**Glycine max LOC100793701 (Ubiquitin thioesterase OTU)**

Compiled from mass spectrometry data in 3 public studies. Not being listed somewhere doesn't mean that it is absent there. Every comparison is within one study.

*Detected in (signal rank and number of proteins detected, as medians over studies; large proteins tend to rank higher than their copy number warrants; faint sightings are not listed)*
  radicle [rank 1000 of 3100 (1 study)]
  root [rank 1400 of 5500 (1 study)]
  leaf [rank 3000 of 7200 (1 study)]